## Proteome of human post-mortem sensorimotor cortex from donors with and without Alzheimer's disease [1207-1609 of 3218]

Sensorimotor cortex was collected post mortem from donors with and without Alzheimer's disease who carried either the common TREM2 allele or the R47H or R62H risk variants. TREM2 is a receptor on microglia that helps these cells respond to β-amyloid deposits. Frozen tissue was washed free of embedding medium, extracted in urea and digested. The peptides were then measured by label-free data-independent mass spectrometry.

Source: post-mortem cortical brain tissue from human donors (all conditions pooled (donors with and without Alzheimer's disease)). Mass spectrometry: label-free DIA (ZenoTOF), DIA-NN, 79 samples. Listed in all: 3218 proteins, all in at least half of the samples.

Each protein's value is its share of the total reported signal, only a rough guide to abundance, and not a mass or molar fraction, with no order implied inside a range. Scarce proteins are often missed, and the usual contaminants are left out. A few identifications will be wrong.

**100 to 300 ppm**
Formin-like protein 2 (FMNL2); Glutamate--cysteine ligase catalytic subunit (GCLC).

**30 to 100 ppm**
Active breakpoint cluster region-related protein (ABR); Short/branched chain specific acyl-CoA dehydrogenase, mitochondrial (ACADSB); Acyl-CoA-binding domain-containing protein 7 (ACBD7); Cytoplasmic aconitate hydratase (ACO1); Low molecular weight phosphotyrosine protein phosphatase (ACP1); Actin-related protein 3B (ACTR3B); Disintegrin and metalloproteinase domain-containing protein 22 (ADAM22); Arf-GAP with dual PH domain-containing protein 1 (ADAP1); Mitochondrial inner membrane m-AAA protease component AFG3L2 (AFG3L2); Arf-GAP domain and FG repeat-containing protein 1 (AGFG1); Agrin (AGRN); Adenosylhomocysteinase 3 (AHCYL2); Protein AHNAK2 (AHNAK2); APC membrane recruitment protein 2 (AMER2); AMP deaminase 2 (AMPD2); Ankyrin repeat and sterile alpha motif domain-containing protein 1B (ANKS1B); Acidic leucine-rich nuclear phosphoprotein 32 family member A (ANP32A); Annexin A1 (ANXA1); Annexin A3 (ANXA3).
AP-3 complex subunit beta-1 (AP3B1); Apoptosis inhibitor 5 (API5); Apolipoprotein L2 (APOL2); DCC-interacting protein 13-alpha (APPL1); Adenine phosphoribosyltransferase (APRT); Coatomer subunit delta (ARCN1); Rho GTPase-activating protein 35 (ARHGAP35); Rho guanine nucleotide exchange factor 2 (ARHGEF2); ADP-ribosylation factor-like protein 2 (ARL2); ADP-ribosylation factor-like protein 8A (ARL8A); Armadillo repeat-containing protein 1 (ARMC1); Actin-related protein 2/3 complex subunit 5 (ARPC5); Argininosuccinate synthase (ASS1); Caytaxin (ATCAY); Ubiquitin-like-conjugating enzyme ATG3 (ATG3); Cysteine protease ATG4B (ATG4B); Ubiquitin-like modifier-activating enzyme ATG7 (ATG7); V-type proton ATPase subunit S1 (ATP6AP1); Ataxin-2-like protein (ATXN2L).
Bcl-2-associated transcription factor 1 (BCLAF1); Protein BRICK1 (BRK1); Complement C4-A (C4A); Voltage-dependent L-type calcium channel subunit beta-4 (CACNB4); Calcyclin-binding protein (CACYBP); Cell adhesion molecule 1 (CADM1); Calretinin (CALB2); Calcium/calmodulin-dependent protein kinase kinase 1 (CAMKK1); Calcium/calmodulin-dependent protein kinase kinase 2 (CAMKK2); Caprin-1 (CAPRIN1); Carnosine synthase 1 (CARNS1); Caveolae-associated protein 1 (CAVIN1); Coiled-coil domain-containing protein 6 (CCDC6); Cdc42 effector protein 4 (CDC42EP4); Cadherin-2 (CDH2); Centrosomal protein of 170 kDa (CEP170); MICOS complex subunit MIC25 (CHCHD6); Choline dehydrogenase, mitochondrial (CHDH); Charged multivesicular body protein 2a (CHMP2A).
Charged multivesicular body protein 3 (CHMP3); Anamorsin (CIAPIN1); Citron Rho-interacting kinase (CIT); Cytoskeleton-associated protein 5 (CKAP5); Claudin-11 (CLDN11); Mitochondrial disaggregase (CLPB); Cytochrome c oxidase assembly factor 3 homolog, mitochondrial (COA3); Conserved oligomeric Golgi complex subunit 5 (COG5); COP9 signalosome complex subunit 3 (COPS3); COP9 signalosome complex subunit 7a (COPS7A); COP9 signalosome complex subunit 8 (COPS8); 2-methoxy-6-polyprenyl-1,4-benzoquinol methylase, mitochondrial (COQ5); Cold shock domain-containing protein E1 (CSDE1); Casein kinase I isoform delta (CSNK1D); Casein kinase II subunit alpha' (CSNK2A2); Cystatin-B (CSTB); Catenin delta-2 (CTNND2); NADH-cytochrome b5 reductase 1 (CYB5R1); NADH-cytochrome b5 reductase 2 (CYB5R2).
Cytohesin-3 (CYTH3); Dynactin subunit 4 (DCTN4); Dynactin subunit 5 (DCTN5); DNA damage-binding protein 1 (DDB1); Probable ATP-dependent RNA helicase DDX5 (DDX5); Dehydrogenase/reductase SDR family member 7 (DHRS7); GTP-binding protein Di-Ras2 (DIRAS2); Disks large homolog 1 (DLG1); Disks large homolog 2 (DLG2); DnaJ homolog subfamily B member 1 (DNAJB1); DnaJ homolog subfamily B member 2 (DNAJB2); DnaJ homolog subfamily B member 4 (DNAJB4); Mitochondrial import inner membrane translocase subunit TIM14 (DNAJC19); Aspartyl aminopeptidase (DNPEP); Dystonin (DST); Ethylmalonyl-CoA decarboxylase (ECHDC1); Endothelial differentiation-related factor 1 (EDF1); Eukaryotic translation elongation factor 1 epsilon-1 (EEF1E1); EH domain-containing protein 1 (EHD1).
Eukaryotic translation initiation factor 2 subunit 1 (EIF2S1); Eukaryotic translation initiation factor 3 subunit A (EIF3A); Eukaryotic translation initiation factor 3 subunit F (EIF3F); Eukaryotic initiation factor 4A-III (EIF4A3); Eukaryotic translation initiation factor 4 gamma 1 (EIF4G1); Echinoderm microtubule-associated protein-like 2 (EML2); Bifunctional epoxide hydrolase 2 (EPHX2); Epidermal growth factor receptor substrate 15-like 1 (EPS15L1); ERC protein 2 (ERC2); Endoplasmic reticulum resident protein 44 (ERP44); Extended synaptotagmin-1 (ESYT1); Extended synaptotagmin-2 (ESYT2); Electron transfer flavoprotein-ubiquinone oxidoreductase, mitochondrial (ETFDH); Exocyst complex component 7 (EXOC7); Coagulation factor XIII A chain (F13A1); Fatty acid-binding protein 5 (FABP5); Oxaloacetate tautomerase FAHD1, mitochondrial (FAHD1); Protein FAM98B (FAM98B); NADPH:adrenodoxin oxidoreductase, mitochondrial (FDXR).
Fibrinogen alpha chain (FGA); Fibroblast growth factor 12 (FGF12); Acidic fibroblast growth factor intracellular-binding protein (FIBP); Filamin-A (FLNA); Fibronectin type III and SPRY domain-containing protein 1 (FSD1); FSD1-like protein (FSD1L); RNA-binding protein FXR1 (FXR1); Tyrosine-protein kinase Fyn (FYN); Gamma-aminobutyric acid receptor-associated protein-like 2 (GABARAPL2); Glutamate decarboxylase 1 (GAD1); Glutamate decarboxylase 2 (GAD2); Galactokinase (GALK1); Guanidinoacetate N-methyltransferase (GAMT); Trifunctional purine biosynthetic protein adenosine-3 (GART); Glutaryl-CoA dehydrogenase, mitochondrial (GCDH); Glycine cleavage system H protein, mitochondrial (GCSH); Glucose-fructose oxidoreductase domain-containing protein 1 (GFOD1); PDZ domain-containing protein GIPC1 (GIPC1); Glutaredoxin-related protein 5, mitochondrial (GLRX5).
Guanine nucleotide-binding protein subunit alpha-13 (GNA13); Guanine nucleotide-binding protein G(I)/G(S)/G(O) subunit gamma-12 (GNG12); Glycerol-3-phosphate dehydrogenase [NAD(+)], cytoplasmic (GPD1); Neuronal membrane glycoprotein M6-a (GPM6A); Metabotropic glycine receptor (GPR158); COP9 signalosome complex subunit 1 (GPS1); GRIP1-associated protein 1 (GRIPAP1); Glycogen synthase kinase-3 beta (GSK3B); Glutathione S-transferase kappa 1 (GSTK1); Glutathione S-transferase theta-1 (GSTT1); Glutathione S-transferase theta-2B (GSTT2B); Guanylate cyclase soluble subunit alpha-2 (GUCY1A2); Guanylate cyclase soluble subunit beta-1 (GUCY1B1); Glycogenin-1 (GYG1); Histone H1.10 (H1-10); Histone H1.5 (H1-5); Histone H2A type 1-C (H2AC6); Histone deacetylase 11 (HDAC11); Haloacid dehalogenase-like hydrolase domain-containing protein 2 (HDHD2).
Heme-binding protein 1 (HEBP1); 3-hydroxyisobutyryl-CoA hydrolase, mitochondrial (HIBCH); HIG1 domain family member 1A, mitochondrial (HIGD1A); Adenosine 5'-monophosphoramidase HINT2 (HINT2); Adenosine 5'-monophosphoramidase HINT3 (HINT3); HLA class I histocompatibility antigen, A alpha chain (HLA-A); Very-long-chain 3-oxoacyl-CoA reductase (HSD17B12); Serine protease HTRA2, mitochondrial (HTRA2); Isocitrate dehydrogenase [NADP] cytoplasmic (IDH1); Immunoglobulin-binding protein 1 (IGBP1); Immunoglobulin heavy constant alpha 1 (IGHA1); Inverted formin-2 (INF2); Importin-5 (IPO5); Iron-sulfur cluster assembly enzyme ISCU (ISCU); Isochorismatase domain-containing protein 2 (ISOC2); IST1 homolog (IST1); Integrin beta-1 (ITGB1); Intersectin-1 (ITSN1); Isovaleryl-CoA dehydrogenase, mitochondrial (IVD).
Junctional adhesion molecule C (JAM3); BTB/POZ domain-containing protein KCTD16 (KCTD16); KIF-binding protein (KIFBP); Kinesin light chain 2 (KLC2); Kynurenine--oxoglutarate transaminase 3 (KYAT3); Cytosol aminopeptidase (LAP3); Leucine carboxyl methyltransferase 1 (LCMT1); Lethal(2) giant larvae protein homolog 1 (LLGL1); Prolow-density lipoprotein receptor-related protein 1 (LRP1); Leucine-rich repeat-containing protein 40 (LRRC40); E3 ubiquitin-protein ligase LRSAM1 (LRSAM1); Leukotriene A-4 hydrolase (LTA4H); Ly-6/neurotoxin-like protein 1 (LYNX1); Lysophospholipase-like protein 1 (LYPLAL1); MAP kinase-activating death domain protein (MADD); Protein MAL2 (MAL2); Microtubule-associated protein 1S (MAP1S); Dual specificity mitogen-activated protein kinase kinase 4 (MAP2K4); MAP6 domain-containing protein 1 (MAP6D1).
C-Jun-amino-terminal kinase-interacting protein 3 (MAPK8IP3); Myristoylated alanine-rich C-kinase substrate (MARCKS); Methionine--tRNA ligase, cytoplasmic (MARS1); S-adenosylmethionine synthase isoform type-2 (MAT2A); Acyl-coenzyme A thioesterase MBLAC2 (MBLAC2); Malignant T-cell-amplified sequence 1 (MCTS1); Mannose-6-phosphate isomerase (MPI); Ras-related protein M-Ras (MRAS); Large ribosomal subunit protein uL11m (MRPL11); Large ribosomal subunit protein uL23m (MRPL23); Small ribosomal subunit protein bS16m (MRPS16); Small ribosomal subunit protein mS23 (MRPS23); ATP synthase F(0) complex subunit 8 (MT-ATP8); Microtubule cross-linking factor 3 (MTCL3); Myotrophin (MTPN); Maturin (MTURN); Metaxin-2 (MTX2); Diphosphomevalonate decarboxylase (MVD); N-acetyl-D-glucosamine kinase (NAGK).
Nicotinamide phosphoribosyltransferase (NAMPT); Neutral cholesterol ester hydrolase 1 (NCEH1); Cytoplasmic protein NCK2 (NCK2); NADH dehydrogenase [ubiquinone] 1 alpha subcomplex subunit 11 (NDUFA11); NADH dehydrogenase [ubiquinone] 1 alpha subcomplex assembly factor 2 (NDUFAF2); NADH dehydrogenase [ubiquinone] 1 alpha subcomplex assembly factor 4 (NDUFAF4); NADH dehydrogenase [ubiquinone] 1 beta subcomplex subunit 3 (NDUFB3); Nebulette (NEBL); N-terminal EF-hand calcium-binding protein 2 (NECAB2); Na(+)/H(+) exchange regulatory cofactor NHE-RF1 (NHERF1); NIF3-like protein 1 (NIF3L1); Protein NipSnap homolog 3B (NIPSNAP3B); RNA-binding protein Nova-2 (NOVA2); Neuronal pentraxin-1 (NPTX1); NAD(P)H dehydrogenase [quinone] 1 (NQO1); Nuclear receptor-binding protein (NRBP1); Neurexin-3 (NRXN3); NSFL1 cofactor p47 (NSFL1C); Cancer-related nucleoside-triphosphatase (NTPCR).
Nuclear migration protein nudC (NUDC); Diphosphoinositol polyphosphate phosphohydrolase 1 (NUDT3); Protein O-GlcNAcase (OGA); Noelin (OLFM1); Osteoclast-stimulating factor 1 (OSTF1); Polyadenylate-binding protein 4 (PABPC4); Serine/threonine-protein kinase PAK 2 (PAK2); Poly [ADP-ribose] polymerase 1 (PARP1); Ethanolamine-phosphate cytidylyltransferase (PCYT2); Dual specificity calcium/calmodulin-dependent 3',5'-cyclic nucleotide phosphodiesterase 1A (PDE1A); Dual specificity calcium/calmodulin-dependent 3',5'-cyclic nucleotide phosphodiesterase 1B (PDE1B); [Pyruvate dehydrogenase [acetyl-transferring]]-phosphatase 1, mitochondrial (PDP1); PEX5-related protein (PEX5L); Prefoldin subunit 1 (PFDN1); Prefoldin subunit 6 (PFDN6); 6-phosphofructo-2-kinase/fructose-2,6-bisphosphatase 2 (PFKFB2); Serine/threonine-protein phosphatase PGAM5, mitochondrial (PGAM5); Phosphoglucomutase-1 (PGM1); Membrane-associated progesterone receptor component 2 (PGRMC2).
1-phosphatidylinositol 4,5-bisphosphate phosphodiesterase gamma-1 (PLCG1); Inactive phospholipase C-like protein 1 (PLCL1); 5'-3' exonuclease PLD3 (PLD3); Phosphomevalonate kinase (PMVK); Putative beta-actin-like protein 3 (POTEKP); Inorganic pyrophosphatase (PPA1); Peptidyl-prolyl cis-trans isomerase D (PPID); Peptidyl-prolyl cis-trans isomerase F, mitochondrial (PPIF); Peptidyl-prolyl cis-trans isomerase-like 3 (PPIL3); Protein phosphatase methylesterase 1 (PPME1); Serine/threonine-protein phosphatase PP1-alpha catalytic subunit (PPP1CA); Protein phosphatase 1 regulatory subunit 12A (PPP1R12A); Neurabin-2 (PPP1R9B); Serine/threonine-protein phosphatase 2A 56 kDa regulatory subunit delta isoform (PPP2R5D); Serine/threonine-protein phosphatase 2A 56 kDa regulatory subunit epsilon isoform (PPP2R5E); Serine/threonine-protein phosphatase 6 regulatory subunit 2 (PPP6R2); DNA-dependent protein kinase catalytic subunit (PRKDC); Interferon-inducible double-stranded RNA-dependent protein kinase activator A (PRKRA); Pre-mRNA-processing factor 19 (PRPF19).
Phosphoribosyl pyrophosphate synthase-associated protein 2 (PRPSAP2); PC4 and SFRS1-interacting protein (PSIP1); Proteasome subunit alpha type-5 (PSMA5); Proteasome subunit beta type-2 (PSMB2); Proteasome subunit beta type-7 (PSMB7); 26S proteasome regulatory subunit 6B (PSMC4); 26S proteasome non-ATPase regulatory subunit 1 (PSMD1); 26S proteasome non-ATPase regulatory subunit 10 (PSMD10); 26S proteasome non-ATPase regulatory subunit 12 (PSMD12); 26S proteasome non-ATPase regulatory subunit 14 (PSMD14); 26S proteasome non-ATPase regulatory subunit 2 (PSMD2); 26S proteasome non-ATPase regulatory subunit 6 (PSMD6); 26S proteasome non-ATPase regulatory subunit 7 (PSMD7); Proteasome activator complex subunit 2 (PSME2); Prostaglandin reductase 1 (PTGR1); Protein-tyrosine kinase 2-beta (PTK2B); Putative peptidyl-tRNA hydrolase PTRHD1 (PTRHD1); Glycogen phosphorylase, liver form (PYGL); KH domain-containing RNA-binding protein QKI (QKI).
Rab11 family-interacting protein 5 (RAB11FIP5); Ras-related protein Rab-18 (RAB18); Ras-related protein Rab-22A (RAB22A); Ras-related protein Rab-35 (RAB35); Ras-related protein Rab-5A (RAB5A); Ras-related protein Rab-8B (RAB8B); Rab GTPase-binding effector protein 1 (RABEP1); Guanine nucleotide exchange factor MSS4 (RABIF); UV excision repair protein RAD23 homolog B (RAD23B); Ran-specific GTPase-activating protein (RANBP1); Rap guanine nucleotide exchange factor 2 (RAPGEF2); Histone-binding protein RBBP4 (RBBP4); Reticulocalbin-1 (RCN1); Regulator of G-protein signaling 6 (RGS6); GTP-binding protein Rheb (RHEB); Rho-related GTP-binding protein RhoG (RHOG); Mitochondrial Rho GTPase 1 (RHOT1); Regulator of microtubule dynamics protein 2 (RMDN2); Aminopeptidase B (RNPEP).
Large ribosomal subunit protein eL20 (RPL18A); Large ribosomal subunit protein eL19 (RPL19); Large ribosomal subunit protein eL29 (RPL29); Large ribosomal subunit protein eL32 (RPL32); Ribosomal protein eL42-like (RPL36AL); Small ribosomal subunit protein eS27 (RPS27); Small ribosomal subunit protein uS7 (RPS5); Ras suppressor protein 1 (RSU1); RuvB-like 1 (RUVBL1); RuvB-like 2 (RUVBL2); Protein S100-A4 (S100A4); Serum amyloid A-1 protein (SAA1); Scaffold attachment factor B1 (SAFB); Serine--tRNA ligase, cytoplasmic (SARS1); Serine--tRNA ligase, mitochondrial (SARS2); Ribosome maturation protein SBDS (SBDS); Protein SCAI (SCAI); Secretory carrier-associated membrane protein 5 (SCAMP5); Sodium channel protein type 2 subunit alpha (SCN2A).
Sodium channel regulatory subunit beta-2 (SCN2B); SEC14-like protein 2 (SEC14L2); Protein transport protein Sec23A (SEC23A); Protein transport protein Sec24C (SEC24C); Plasma protease C1 inhibitor (SERPING1); Splicing factor 3B subunit 3 (SF3B3); Sideroflexin-3 (SFXN3); Small glutamine-rich tetratricopeptide repeat-containing protein alpha (SGTA); Endophilin-B1 (SH3GLB1); SH3 and multiple ankyrin repeat domains protein 3 (SHANK3); NAD-dependent protein deacylase sirtuin-5, mitochondrial (SIRT5); Sodium/calcium exchanger 2 (SLC8A2); STE20-like serine/threonine-protein kinase (SLK); Stromal membrane-associated protein 2 (SMAP2); Syntaphilin (SNPH); Small nuclear ribonucleoprotein Sm D1 (SNRPD1); Small nuclear ribonucleoprotein Sm D2 (SNRPD2); Beta-1-syntrophin (SNTB1); Beta-2-syntrophin (SNTB2).
Sorting nexin-1 (SNX1); Sorting nexin-30 (SNX30); Sorting nexin-4 (SNX4); Sorting nexin-5 (SNX5); Sorbin and SH3 domain-containing protein 1 (SORBS1); Spectrin beta chain, non-erythrocytic 4 (SPTBN4); Lupus La protein (SSB); Signal transducer and activator of transcription 1-alpha/beta (STAT1); E3 ubiquitin-protein ligase CHIP (STUB1); Syntaxin-7 (STX7); Syntaxin-binding protein 5 (STXBP5); Succinate--CoA ligase [GDP-forming] subunit beta, mitochondrial (SUCLG2); Synaptotagmin-12 (SYT12); Synaptotagmin-2 (SYT2); Synaptotagmin-7 (SYT7); Transgelin (TAGLN); Transgelin-2 (TAGLN2); TAR DNA-binding protein 43 (TARDBP); Tubulin-specific chaperone E (TBCE).
Mitochondrial import inner membrane translocase subunit TIM44 (TIMM44); Mitochondrial import inner membrane translocase subunit Tim8 A (TIMM8A); TIP41-like protein (TIPRL); Tight junction protein 2 (TJP2); Thymidine kinase 2, mitochondrial (TK2); Transmembrane protein 163 (TMEM163); Cell cycle control protein 50A (TMEM30A); Protein disulfide-isomerase TMX3 (TMX3); Trafficking protein particle complex subunit 3 (TRAPPC3); Protein tweety homolog 1 (TTYH1); Tumor suppressor candidate 2 (TUSC2); Thioredoxin-like protein 1 (TXNL1); Thioredoxin reductase 1, cytoplasmic (TXNRD1); Thioredoxin reductase 2, mitochondrial (TXNRD2); NEDD8-activating enzyme E1 catalytic subunit (UBA3); Ubiquitin-associated protein 2-like (UBAP2L); Ubiquitin-conjugating enzyme E2 D2 (UBE2D2); SUMO-conjugating enzyme UBC9 (UBE2I); (E3-independent) E2 ubiquitin-conjugating enzyme (UBE2O).
Ubiquitin domain-containing protein UBFD1 (UBFD1); Ubiquitin-like protein 4A (UBL4A); Ubiquilin-2 (UBQLN2); Ubiquitin carboxyl-terminal hydrolase isozyme L3 (UCHL3); E3 UFM1-protein ligase 1 (UFL1); Ubiquinol-cytochrome c reductase complex assembly factor 2 (UQCC2); Cytochrome b-c1 complex subunit 6, mitochondrial (UQCRH); Vesicle-associated membrane protein 1 (VAMP1); Synaptic vesicle membrane protein VAT-1 homolog-like (VAT1L); Prefoldin subunit 3 (VBP1); Vinculin (VCL); Non-selective voltage-gated ion channel VDAC3 (VDAC3); Vacuolar protein sorting-associated protein 4B (VPS4B); Tryptophan--tRNA ligase, cytoplasmic (WARS1); WD repeat-containing protein 13 (WDR13); WD repeat-containing protein 26 (WDR26); WD repeat-containing protein 44 (WDR44); WD repeat-containing protein 47 (WDR47); WD repeat-containing protein 48 (WDR48).
WD repeat domain phosphoinositide-interacting protein 2 (WIPI2); Zinc finger FYVE domain-containing protein 21 (ZFYVE21).